Mir465 microRNA cluster knockout versus wild type in whole testis of 12-day-old mice

Mir465 is a cluster of microRNA genes on the mouse X chromosome within the Hstx2 locus, a region that interacts with Prdm9 to cause sterility in hybrids between Mus musculus musculus and Mus musculus domesticus. Whole testes from mice lacking the cluster were compared with wild-type testes 12 days after birth, during the first wave of spermatogenesis. Because microRNAs normally repress their target messenger RNAs, removing them would be expected to raise the levels of proteins they control.

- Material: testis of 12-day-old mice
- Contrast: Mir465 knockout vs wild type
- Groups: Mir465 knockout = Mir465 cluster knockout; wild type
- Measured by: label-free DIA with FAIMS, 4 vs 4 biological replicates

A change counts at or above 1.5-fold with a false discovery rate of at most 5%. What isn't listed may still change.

Of 8545 proteins compared, 1 was higher and none lower in “Mir465 knockout” than in “wild type”.

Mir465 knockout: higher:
Gene,Protein id,Fold,Same direction in
Tiprl,Q8BH58,1.6×,4/4

At this age, loss of the cluster leaves the testis proteome almost unchanged. TIP41-like protein, a regulator of PP2A-type phosphatases, is modestly higher in the knockout. This is consistent with a microRNA that represses it, although direct targeting is not shown here.